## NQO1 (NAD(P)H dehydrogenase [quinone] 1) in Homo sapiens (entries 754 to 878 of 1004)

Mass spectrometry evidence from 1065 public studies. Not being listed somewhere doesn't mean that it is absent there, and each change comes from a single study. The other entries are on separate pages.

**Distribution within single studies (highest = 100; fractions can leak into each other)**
- BT-549 cells 100, MCF10A cells 12, MDA-MB-231 cells 1

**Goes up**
- long-term zinc treatment vs untreated — human 22Rv1 prostate cancer cells — 3.9-fold (n=3)
- cannabidiol (10 µM, 48 h) vs no cannabidiol, in IL-1β-induced 6D cells — human MCF-7-derived 6D breast cancer cells — 2.4-fold (n=3)
- dBET6-resistant vs parental — human A1847 ovarian cancer cells — 1.5-fold (n=4)
- doxycycline-induced EWSR1-FLI1 knockdown vs untreated — human A673 Ewing sarcoma cells with doxycycline-inducible EWSR1-FLI1 shRNA — 5.6-fold (n=3)
- adrenocortical tumour vs normal adrenal tissue — adrenal gland tissue from children — 1.7-fold (n=32)
- term vs second trimester gestation — extracellular vesicles isolated from human amniotic fluid — 2.8-fold (n=6)
- osteogenic induction for 14 days vs growth medium (day 0), mock control cells — human ASC/TERT1 adipose-derived mesenchymal stem cells carrying an empty vector — 6.4-fold (n=3)
- osteogenic induction for 14 days vs growth medium (day 0), control shRNA cells — human ASC/TERT1 adipose-derived mesenchymal stem cells carrying a control shRNA vector — 3.9-fold (n=3)
- EBV infection (4 days) vs uninfected — primary B cells isolated from human peripheral blood and cultured — 3.8-fold (n=3)
- EBV infection (7 days) vs uninfected — primary B cells isolated from human peripheral blood and cultured — 4.9-fold (n=3)
- EBV infection (14 days) vs uninfected — primary B cells isolated from human peripheral blood and cultured — 6.1-fold (n=3)
- EBV infection (28 days) vs uninfected — primary B cells isolated from human peripheral blood and cultured — 12-fold (n=3)
- CHIR99021 vs untreated — concentrated conditioned medium of human bone marrow-derived multipotent stromal cells cultured in serum-free medium — 1.7-fold (n=4)
- BT-549 triple-negative breast cancer cells vs non-tumorigenic MCF-10A cells — human BT-549 breast cancer cells vs human MCF-10A breast epithelial cells — 7.7-fold (n=9)
- SARS-CoV-2 infection (24 h) vs mock — human Calu-3 cells — 1.8-fold (n=3)
- doxycycline-induced EWSR1-ERG knockdown vs untreated — human CHLA-25 Ewing sarcoma cells with doxycycline-inducible EWSR1-ERG shRNA — 1.6-fold (n=3)
- primary colorectal cancer tumour vs normal colon tissue — formalin-fixed paraffin-embedded tissue from colorectal cancer patients — 2-fold (n=16)
- primary colorectal carcinoma vs normal adjacent mucosa — colon tissue of patients with metastatic colorectal cancer — 3-fold (n=4)
- colorectal cancer tumor vs adjacent normal tissue — colon tissue from colorectal cancer patients — 1.6-fold (n=45)
- PCM554 vs control — human colon cancer epithelial cells in culture — 2.4-fold (n=3)
- differentiated cells vs stem cells — differentiated epithelial cells of human colon organoids grown in vitro vs stem cells of human colon organoids grown in vitro — 1.8-fold (n=3)
- cortical organoids (BrainPhys medium) vs undifferentiated iPSCs — 10-week cortical organoids differentiated from human induced pluripotent stem cells vs human induced pluripotent stem cells (UCLiOO017-A-1 line) — 2-fold (n=3)
- covalent PIN1 inhibitor CL41 vs DMSO — cultured human cells — 2.2-fold (n=2)
- covalent PIN1 inhibitor CL71 vs DMSO — cultured human cells — 2.2-fold (n=2)
- covalent PIN1 inhibitor CL74 vs DMSO — cultured human cells — 2.6-fold (n=2)
- Barrett's esophagus vs normal esophagus — esophageal biopsies from humans — 4.1-fold (n=5)
- doxycycline-induced EWSR1-FLI1 knockdown vs untreated — human EW-1 Ewing sarcoma cells with doxycycline-inducible EWSR1-FLI1 shRNA — 2.1-fold (n=3)
- doxycycline-induced EWSR1-FLI1 knockdown vs untreated — human EW-7 Ewing sarcoma cells with doxycycline-inducible EWSR1-FLI1 shRNA — 2.4-fold (n=3)
- neoplastic parenchyma vs histologically healthy acinar parenchyma — microdissected parenchymal regions of pancreas from pancreatic ductal adenocarcinoma patients — 8.3-fold (n=9)
- cerebral amyloid angiopathy vs non-demented controls (Braak 0-3) — frontal cortex tissue homogenates from human donors — 1.8-fold (n=5)
- YRDC knockdown vs control knockdown, both in high threonine medium — human GSC456 glioblastoma stem cells — 1.3-fold (n=4)
- CDDO-Me vs untreated — parental human NCI-H1299 lung adenocarcinoma cells — 2-fold (n=3)
- CDDO-Me vs untreated, in uninduced ZNF746 line — human NCI-H1299 lung adenocarcinoma cells with doxycycline-inducible ZNF746 — 1.9-fold (n=3)
- TM9SF2 knockdown vs non-targeting shRNA control — human H460 lung cancer cells — 1.7-fold (n=3)
- USP18 knockout vs wild type, both treated with IFN — human HAP1 cells — 1.7-fold (n=3)
- NAA30 knockout vs wild type — human HAP1 cells — 20-fold (n=4)
- NAA35 knockout vs wild type — human HAP1 cells — 17-fold (n=4)
- NAA38 knockout vs wild type — human HAP1 cells — 15-fold (n=4)
- gefitinib-resistant HCC827/GR vs parental HCC827 — human HCC827 lung adenocarcinoma cells — 4.3-fold (n=3)
- auranofin vs untreated control — human HCT116 colorectal carcinoma cells — 4.1-fold (n=3)
- MLN4924 (2 µM, 24 h) vs DMSO — human HEK293T cells — 1.9-fold (n=3)
- day 12 of hepatogenic differentiation vs day 0 undifferentiated — human induced pluripotent stem cells undergoing hepatogenic differentiation — 11-fold (n=4)
- day 12 of HC3X differentiation vs day 0 undifferentiated — human induced pluripotent stem cells undergoing hepatogenic differentiation — 7.9-fold (n=4)
- day 20 of HC3X differentiation vs day 0 undifferentiated — human induced pluripotent stem cells undergoing hepatogenic differentiation — 7-fold (n=4)
- HNF4A SUMO consensus motif mutant (K365R, D367A) vs wild type, at day 9 — hepatic progenitor cells (day 9 of differentiation) derived from human embryonic stem cells — 3.7-fold (n=4)
- HNF4A DNA-binding domain deletion vs wild type, at day 16 — immature hepatocytes (day 16 of differentiation) derived from human embryonic stem cells — 1.9-fold (n=4)
- testosterone, follistatin and myokine cocktail combined vs untreated — human embryonic stem cell-derived skeletal muscle myotubes (GENEA016 line) differentiated in culture — 2.8-fold (n=3)
- follistatin vs untreated — human embryonic stem cell-derived skeletal muscle myotubes (GENEA016 line) differentiated in culture — 3.8-fold (n=3)
- PSTK knockout vs wild type — human HT-1080 cells — 3.3-fold (n=5)
- PSTK knockout vs wild type, both treated with BSO — human HT-1080 cells — 3.6-fold (n=5)
- PHD2 and GSTP1 double knockout vs control — human HT29 colorectal cancer cells — 1.6-fold (n=3)
- 10 µM DUBTAC A1 (48 h) vs DMSO — human Huh7 cells — 1.8-fold (n=3)
- 8 uM Bortezomib (4 h) vs untreated, proliferative cells — human IMR90 lung fibroblasts — 2.8-fold (n=4)
- 8 uM Bortezomib (4 h) vs untreated, senescent cells — human IMR90 lung fibroblasts — 3.2-fold (n=4)
- induced hepatocytes vs iPSCs, both control — induced hepatocytes differentiated from human iPSCs in culture vs human induced pluripotent stem cells — 12-fold (n=5)
- day 13 of differentiation vs day 0 iPSCs — human Ff-I01 iPSCs differentiated into hepatocyte-like cells in 2D culture — 1.7-fold (n=3)
- apical-out suspension culture vs Matrigel culture, both in differentiation medium for 6 days — human jejunal enteroids derived from adult stem cells — 2.3-fold (n=4)
- ATP6V1E1 knockdown vs non-targeting control — lysosomes isolated by Lyso-IP from human K562 CRISPRi cells (total lysosomal extract) — 1.5-fold (n=3)
- triciribine (24 h) vs DMSO (24 h) — human KASUMI-2 acute lymphoblastic leukemia cells — 1.4-fold (n=4)
- liver metastasis vs normal adjacent colon mucosa — liver tissue of patients with metastatic colorectal cancer vs colon tissue of patients with metastatic colorectal cancer — 3.7-fold (n=4)
- MALAT1 knockdown vs negative control — human LM3 hepatocellular carcinoma cells — 1.6-fold (n=3)
- bicalutamide-resistant vs parental — human LNCaP prostate cancer cells grown as 3D organoids in matrix — 1.9-fold (n=4)
- apalutamide-resistant vs parental — human LNCaP prostate cancer cells grown as 3D organoids in matrix — 2.2-fold (n=4)
- fibrotic honeycomb airways vs non-fibrotic control airways — airway cells laser-microdissected from human lung tissue sections — 2.5-fold (n=6)
- lung adenocarcinoma vs squamous cell carcinoma — formalin-fixed paraffin-embedded non-small cell lung cancer tissue — 4.7-fold (n=14)
- Mn2L2 vs untreated — human MCF10A breast epithelial cells — 2.5-fold (n=3)
- Mn2L2Pt adduct vs untreated — human MCF10A breast epithelial cells — 2.6-fold (n=3)
- Mn2L2 plus PtDAPCl2 mixture vs untreated — human MCF10A breast epithelial cells — 2.5-fold (n=3)
- STARD7 shRNA knockdown vs control shRNA — human MCF7 breast cancer cells — 1.5-fold (n=3)
- long-term estrogen-deprived (LTED) vs parental, both serum-starved and unstimulated — human MCF7 breast cancer cells — 1.6-fold (n=3)
- tamoxifen-resistant (TAMR) vs parental, both serum-starved and unstimulated — human MCF7 breast cancer cells — 2.1-fold (n=3)
- long-term estrogen-deprived (LTED) cells in their own estrogen-free medium vs parental cells in normal medium — human MCF7 breast cancer cells — 1.6-fold (n=3)
- tamoxifen-resistant (TAMR) cells with 4-hydroxytamoxifen vs parental cells in normal medium — human MCF7 breast cancer cells — 2.4-fold (n=3)
- TR-57 (150 nM, 48 h) vs DMSO vehicle — human MDA-MB-231 triple-negative breast cancer cells — 1.8-fold (n=11)
- doxycycline-induced EWSR1-FLI1 knockdown vs untreated — human MHH-ES-1 Ewing sarcoma cells with doxycycline-inducible EWSR1-FLI1 shRNA — 4.4-fold (n=3)
- extracellular ORF8 (12 h) vs mock — human monocyte-derived M1 macrophages (M-CSF differentiated, then LPS and IFN-γ for 2 days) — 1.6-fold (n=3)
- extracellular ORF8 (48 h) vs mock — human monocyte-derived M1 macrophages (M-CSF differentiated, then LPS and IFN-γ for 2 days) — 1.8-fold (n=3)
- differentiation medium vs proliferation medium — immortalized human skeletal muscle cells (7304.1 line) in differentiation medium vs immortalized human skeletal muscle cells (7304.1 line) in proliferation medium — 1.8-fold (n=3)
- DNMT3L knockout vs wild type — chromatin-enriched fraction of human H9 naive pluripotent stem cells — 5.8-fold (n=3)
- ALAS1 sgRNA vs scrambled sgRNA, 6 days after doxycycline — human OCI-AML3 acute myeloid leukemia cells with doxycycline-induced sgRNA expression — 1.5-fold (n=4)
- 3 nM carfilzomib (16 h) vs DMSO — human OPM2 multiple myeloma cells — 1.6-fold (n=3)
- acinar cell carcinoma vs normal — formalin-fixed paraffin-embedded pancreas tissue from people — 4.3-fold (n=9)
- pancreatic ductal adenocarcinoma vs normal — formalin-fixed paraffin-embedded pancreas tissue from people — 28-fold (n=9)
- day 59 duct-like organoids vs day 13 pancreatic progenitors — pancreatic cells differentiated in vitro from human embryonic stem cell line HUES8 — 21-fold (n=3)
- cisplatin-induced drug-resistant cells vs parental — single human PC3 prostate cancer cells — 2.8-fold (n=72)
- doxycycline-induced EWSR1-FLI1 knockdown vs untreated — human RD-ES Ewing sarcoma cells with doxycycline-inducible EWSR1-FLI1 shRNA — 8-fold (n=3)
- miR-143 mimic vs scrambled control miRNA — primary human retinal endothelial cells — 1.9-fold (n=4)
- 12 h after enzymatic dissociation vs undissociated monolayer — human induced pluripotent stem cell-derived retinal pigment epithelium monolayers — 1.5-fold (n=3)
- 48 h after enzymatic dissociation vs undissociated monolayer — human induced pluripotent stem cell-derived retinal pigment epithelium monolayers — 2.2-fold (n=3)
- auranofin vs untreated control — human RKO colon carcinoma cells — 2-fold (n=3)
- palbociclib alone (enlarged) vs palbociclib plus Torin1 for 6 days — human RPE1 cells arrested in G1 with palbociclib — 1.7-fold (n=3)
- CTCF degradation by IAA (24 h) vs untreated — human SEM B-cell acute lymphoblastic leukemia cells carrying an auxin-inducible degron on CTCF — 2.6-fold (n=3)
- CTCF degradation by IAA (48 h) vs untreated — human SEM B-cell acute lymphoblastic leukemia cells carrying an auxin-inducible degron on CTCF — 3.6-fold (n=3)
- 10 µM TBBPA vs DMSO (8 days) — in vitro differentiated human SGBS adipocytes — 1.6-fold (n=4)
- retinoic acid (7 days) vs vehicle — human SH-SY5Y neuroblastoma cells — quantified only in RA 7 d (n=3)
- CDDO-Me vs untreated — parental human SH-SY5Y neuroblastoma cells — 2.5-fold (n=3)
- CDDO-Me vs untreated, in uninduced ZNF746 line — human SH-SY5Y neuroblastoma cells with doxycycline-inducible ZNF746 — 2.5-fold (n=3)
- CDDO-Me vs no CDDO-Me, with doxycycline-induced ZNF746 — human SH-SY5Y neuroblastoma cells with doxycycline-inducible ZNF746 — 2.1-fold (n=3)
- FT671 vs DMSO, undifferentiated — human SH-SY5Y neuroblastoma cells — 2.6-fold (n=3)
- differentiation for 10 days vs undifferentiated, wild type — human SH-SY5Y neuroblastoma cells — 3.4-fold (n=3)
- 2 days after wounding vs 1 day after wounding — full-thickness skin biopsies from leg wounds of healthy older adults — 1.8-fold (n=14)
- CDS2 knockout vs control sgRNA — human SK-MEL-2 melanoma cells — 2-fold (n=4)
- MZ1-resistant vs parental — human SUM159 breast cancer cells — 2.9-fold (n=4)
- SW620 vs SW480 cells — human SW620 colorectal adenocarcinoma cells vs human SW480 colorectal adenocarcinoma cells — 3.4-fold (n=3)
- doxycycline-induced EWSR1-FLI1 knockdown vs untreated — human TC-32 Ewing sarcoma cells with doxycycline-inducible EWSR1-FLI1 shRNA — 1.5-fold (n=3)
- early-onset Alzheimer's disease vs age-matched cognitively unimpaired younger controls — post-mortem middle temporal lobe grey matter from human donors — 2.3-fold (n=11)
- late-onset Alzheimer's disease vs age-matched cognitively unimpaired older controls — post-mortem middle temporal lobe grey matter from human donors — 1.6-fold (n=31)
- PMA-differentiated M0 macrophages vs undifferentiated THP-1 monocytes — PMA-differentiated human THP-1 macrophages vs human THP-1 cells — 2.4-fold (n=3)
- 2% DMSO vs N2B27 medium without DMSO — human naive pluripotent stem cells differentiated in 2D culture toward trophectoderm — 2.4-fold
- prostratin vs untreated — human U1 promonocytic cells latently infected with HIV-1 — 1.5-fold (n=3)
- laminar shear stress vs static — human umbilical vein endothelial cells (HUVEC) cultured under flow or static conditions — 4.6-fold (n=4)
- stage T1 grade 2-3 vs stage Ta grade 1 tumours — urothelial bladder cancer tissue from patients — 2.2-fold (n=6)
- stage T2-T3 grade 3 vs stage Ta grade 1 tumours — urothelial bladder cancer tissue from patients — 3.2-fold (n=6)
- severe obesity vs non-obese controls — visceral abdominal adipose tissue of adults — 3.7-fold (n=16)

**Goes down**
- 22Rv1 prostate cancer cells vs benign RWPE-1 cells, both in MEM — human 22Rv1 prostate cancer cells vs human RWPE-1 benign prostate epithelial cells — 8.6-fold (n=3)
- riboflavin-deficient vs 1 µM riboflavin medium, 24 h — human A375 melanoma cells — 3-fold (n=5)
- riboflavin-deficient vs 1 µM riboflavin medium, 96 h — human A375 melanoma cells — 5.6-fold (n=5)
- riboflavin-deficient vs 1 µM riboflavin medium, 144 h — human A375 melanoma cells — 9.6-fold (n=5)
- BRAF-inhibitor-resistant A375R vs parental A375, both DMSO-treated — BRAF-inhibitor-resistant human A375R melanoma cells selected with PLX4032 vs human A375 melanoma cells — 2-fold (n=4)
- shRPL3 with RPL3L expression vs parental RPL3-expressing cells, both with doxycycline for 8 days — human AC16 cardiomyocyte cell line cells — 1.5-fold (n=3)
- Crohn's disease affected area vs control — ascending colon biopsies from pediatric patients — 2.8-fold (n=32)
- ancestral SARS-CoV-2 (7 days) vs UV-inactivated ancestral virus — human Calu-3 lung adenocarcinoma cells — 1.3-fold (n=3)
- ancestral SARS-CoV-2 (7 days) vs not infected — human Calu-3 lung adenocarcinoma cells — 1.3-fold (n=3)
- alpha variant SARS-CoV-2 (7 days) vs not infected — human Calu-3 lung adenocarcinoma cells — 1.4-fold (n=3)